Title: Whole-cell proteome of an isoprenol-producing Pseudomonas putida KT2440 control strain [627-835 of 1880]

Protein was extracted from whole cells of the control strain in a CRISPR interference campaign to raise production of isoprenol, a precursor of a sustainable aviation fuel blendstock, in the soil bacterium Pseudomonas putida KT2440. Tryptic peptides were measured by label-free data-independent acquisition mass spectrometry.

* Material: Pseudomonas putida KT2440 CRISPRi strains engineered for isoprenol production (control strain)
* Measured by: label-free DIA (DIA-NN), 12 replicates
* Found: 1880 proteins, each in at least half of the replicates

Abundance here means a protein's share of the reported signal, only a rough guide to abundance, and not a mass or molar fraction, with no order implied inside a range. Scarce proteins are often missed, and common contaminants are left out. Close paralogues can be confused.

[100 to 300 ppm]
algB (Alginate biosynthesis transcriptional regulatory protein AlgB); algC (Phosphomannomutase/phosphoglucomutase); algP (Transcriptional regulatory protein AlgP); allE (S-ureidoglycine aminohydrolase); amgK (N-acetylmuramate/N-acetylglucosamine kinase); amtB (Ammonium transporter); apeB (Probable M18 family aminopeptidase 2); argA (Amino-acid acetyltransferase); astA-I (Arginine N-succinyltransferase, subunit beta); astB (N-succinylarginine dihydrolase); astD (N-succinylglutamate 5-semialdehyde dehydrogenase); atpB (ATP synthase subunit a); bamE (Outer membrane protein assembly factor BamE); bfr-I (Bacterioferritin); bktB (Beta-ketothiolase BktB); ccoO-II (Cytochrome c oxidase subunit, cbb3-type); cheY (Response regulator for chemotactic signal transduction); cobW (Protein CobW); corC (Magnesium and cobalt efflux protein CorC); def1 (Peptide deformylase 1); dsbA (Thiol:disulfide interchange protein); elbB (Glyoxalase); era (GTPase Era); fabD (Malonyl CoA-acyl carrier protein transacylase); fabF (3-oxoacyl-[acyl-carrier-protein] synthase 2); fadD-I (Long-chain-fatty-acid--CoA ligase); flgK (Flagellar hook-associated protein 1).
flgL (Flagellar hook-associated protein FlgL); fmt (Methionyl-tRNA formyltransferase); fnrA (DNA-binding transcriptional dual regulator); ftsE (Cell division ATP-binding protein FtsE); gcvH2 (Glycine cleavage system H protein 2); glnL (Sensory histidine kinase/phosphatase NtrB); gloA (Lactoylglutathione lyase); glxR (Tartronate semialdehyde reductase); gpsA (Glycerol-3-phosphate dehydrogenase [NAD(P)+]); gtsB (Mannose/glucose ABC transporter, permease protein); guaD (Guanine deaminase); had ((S)-2-haloacid dehalogenase); hemE (Uroporphyrinogen decarboxylase); hisI (Phosphoribosyl-AMP cyclohydrolase); hisP (Histidine lysine / arginine / ornithine ABC transporter-ATP binding subunit); ispH (4-hydroxy-3-methylbut-2-enyl diphosphate reductase); kauB (4-guanidinobutyraldehyde dehydrogenase); kdsA2 (2-dehydro-3-deoxyphosphooctonate aldolase 2); kdsB (3-deoxy-manno-octulosonate cytidylyltransferase); kdsD (Arabinose 5-phosphate isomerase); lepB (Signal peptidase I); lnt (Apolipoprotein N-acyltransferase); lolA (Outer-membrane lipoprotein carrier protein); lptA (Lipopolysaccharide export system protein LptA); lptB (Lipopolysaccharide export system ATP-binding protein LptB); lpxA (Acyl-[acyl-carrier-protein]--UDP-N-acetylglucosamine O-acyltransferase); map (Methionine aminopeptidase).
metQ (Methionine ABC transporter, periplasmic binding protein); mnmA (tRNA-specific 2-thiouridylase MnmA); mrcA (Penicillin-binding protein 1A); mrp (Iron-sulfur cluster carrier protein); msrA (Peptide methionine sulfoxide reductase MsrA); mucB (Sigma factor AlgU regulatory protein MucB); mupP (N-acetylmuramic acid 6-phosphate phosphatase); nudF (ADP-ribose pyrophosphatase); nuoB (NADH-quinone oxidoreductase subunit B); nuoH (NADH-quinone oxidoreductase subunit H); nusB (Transcription antitermination protein NusB); ohr (Organic hydroperoxide resistance protein); oprG (Outer membrane protein OprG); pabA (Aminodeoxychorismate synthase / para-aminobenzoate synthase multi-enzyme complex); parB (Probable chromosome-partitioning protein ParB); patD (Medium chain aldehyde dehydrogenase); pcnB (Poly(A) polymerase I); pdxJ (Pyridoxine 5'-phosphate synthase); petA (Ubiquinol-cytochrome c reductase iron-sulfur subunit); petC (Ubiquinol--cytochrome c reductase, cytochrome c1); phoQ (histidine kinase); pip (Proline iminopeptidase); ppc (Phosphoenolpyruvate carboxylase); ppkB (ADP/GDP-polyphosphate phosphotransferase); ppnP (Pyrimidine/purine nucleoside phosphorylase); ppx (Exopolyphosphatase); PP_0088 (Alkanal monooxygenase).
PP_0168 (Surface adhesion protein); PP_0188 (Uroporphyrin-III C-methyltransferase); PP_0203 (Dipeptidase); PP_0228 (serine O-acetyltransferase); PP_0370 (Acyl-CoA dehydrogenase family protein); PP_0658 (Homocysteine S-methyltransferase family protein); PP_0725 (Conserved hypothetical TPR repeat protein); PP_0750 (Aminopeptidase); PP_0768 (Response regulator/TPR domain protein); PP_0949 (Nucleotide-binding protein PP_0949); PP_0998 (DUF5064 domain-containing protein); PP_1056 (Iron-chelator utilization protein); PP_1230 (DUF945 domain-containing protein); PP_1309 (Z-ring associated protein G); PP_1322 (Lipoprotein); PP_1372 (AAA+ ATPase domain-containing protein); PP_1392 (NAD-binding protein); PP_1423 (Aminomethyltransferase folate-binding domain-containing protein); PP_1476 (YaeQ family protein); PP_1488 (Methyl-accepting chemotaxis transducer); PP_1494 (diguanylate cyclase); PP_1518 (DUF4197 domain-containing protein); PP_1663 (Dehydrogenase); PP_1720 (Alcohol dehydrogenase, zinc-containing); PP_1726 (ABC transporter, periplasmic binding protein); PP_1789 (Hydrolase, haloacid dehalogenase-like family); PP_1821 (Glutathione S-transferase family protein).
PP_1908 (Peptidase); PP_1987 (Methlytransferase, UbiE/COQ5 family); PP_2094 (Nitrate-binding protein NasS); PP_2099 (DUF469 domain-containing protein); PP_2105 (DUF883 domain-containing protein); PP_2129 (MOSC domain-containing protein); PP_2132 (Universal stress protein); PP_2217 (Enoyl-CoA hydratase); PP_2238 (Metallopeptidase); PP_2292 (Apea-like HEPN domain-containing protein); PP_2320 (L,D-TPase catalytic domain-containing protein); PP_2331 (Inactive transglutaminase fused to 7 transmembrane helices); PP_2370 (DUF934 domain-containing protein); PP_2396 (DUF4174 domain-containing protein); PP_2685 (Peptidase); PP_2932 (Amidase family protein); PP_3127 (Exopolysaccharide transport protein); PP_3157 (histidinol-phosphatase); PP_3248 (Dyp-type peroxidase family protein); PP_3384 (Gluconate 2-dehydrogenase gamma subunit); PP_3611 (Uncharacterized protein); PP_3904 (Transcriptional regulator); PP_4017 (JmjC domain-containing protein); PP_4198 (OmpA family protein); PP_4283 (Transcriptional regulator, GntR family); PP_4315 (Enzyme); PP_4342 (Flagellar synthesis regulator, putative ATPase).
PP_4379 (Beta-ketoacyl-acyl-carrier-protein synthase I); PP_4552 (MaoC-like domain-containing protein); PP_4588 (Oxidoreductase (Nitroreductase family)); PP_4642 (Cyclic diguanosine monophosphate-binding protein); PP_4696 (Nitrogen regulation protein NR(I)); PP_4704 (DUF748 domain-containing protein); PP_4770 (DUF2076 domain-containing protein); PP_4776 (AsnC family transcriptional regulator); PP_4923 (Outer membrane efflux protein); PP_4931 (FAD dependent oxidoreductase domain-containing protein); PP_4937 (Toluene tolerance protein); PP_4981 (UPF0312 protein PP_4981); PP_5055 (Sulfurtransferase); PP_5112 (Processin peptidase); PP_5160 (DUF2059 domain-containing protein); PP_5201 (UPF0149 protein PP_5201); PP_5229 (DUF484 family protein); PP_5295 (YicC family protein); PP_5304 (Lipoprotein); PP_5365 (Fatty acid methyltransferase); PP_5426 (Uncharacterized protein); PP_5703 (Type 3 effector HopPmaJ); prpF (Aconitate isomerase); pta (Phosphate acetyltransferase); ptxB (Phosphonate transport system-binding protein); ptxS (HTH-type transcriptional regulator PtxS); purK (N5-carboxyaminoimidazole ribonucleotide synthase).
pyrF (Orotidine 5'-phosphate decarboxylase); rbfA (Ribosome-binding factor A); rfbC (dTDP-4-dehydrorhamnose 3,5-epimerase); rhdA (Sulfurtransferase); rhlE-I (ATP-dependent RNA helicase); rlmB (23S rRNA (guanosine-2'-O-)-methyltransferase RlmB); rlmG (Ribosomal RNA large subunit methyltransferase G); rlmI (Ribosomal RNA large subunit methyltransferase I); rlmL (Ribosomal RNA large subunit methyltransferase K/L); rmd (Oxidoreductase Rmd); rpiA (Ribose-5-phosphate isomerase A); rpmH (Large ribosomal subunit protein bL34); rpmI (Large ribosomal subunit protein bL35); rsmH (Ribosomal RNA small subunit methyltransferase H); rsmI (Ribosomal RNA small subunit methyltransferase I); sdhC (Succinate dehydrogenase cytochrome b556 subunit); sohB (Inner membrane peptidase); spuC-II (Polyamine:pyruvate transaminase); spuF (Spermidine/putrescine import ATP-binding protein PotA); spuI (Glutamylpolyamine synthetase); ssb (Single-stranded DNA-binding protein); tas (NAD(P)-linked reductase); tgt (Queuine tRNA-ribosyltransferase); thiD (Phosphomethylpyrimidine kinase); thiG (Thiazole synthase); tolQ (Tol-Pal system protein TolQ); tpiA (Triosephosphate isomerase).
trmA (tRNA/tmRNA (uracil-C(5))-methyltransferase); tsaE (tRNA threonylcarbamoyladenosine biosynthesis protein TsaE); ubiB (Probable protein kinase UbiB); ubiD (3-octaprenyl-4-hydroxybenzoate carboxy-lyase); upp (Uracil phosphoribosyltransferase); ureG (Urease accessory protein UreG); uvrB (UvrABC system protein B); xdhA (Xanthine dehydrogenase subunit XdhA); xdhB (Xanthine dehydrogenase subunit XdhB); ycaO (Cofactor of beta-methylthiolation of ribosomal protein S12); ycfJ (Regulator of flagellation); yciK (Oxidoreductase); ydfG (3-hydroxy acid dehydrogenase, NADP-dependent / malonic semialdehyde reductase); ydiJ (D-2-hydroxyglutarate dehydrogenase); yehX (Quaternary amine transport ATP-binding protein); yihS (Aldose-ketose isomerase); yjdM (Alkylphosphonate utilization protein); yjiY (Transporter); zapE (Cell division protein ZapE); zinU (P-loop guanosine triphosphatase-dependent zinc chaperone).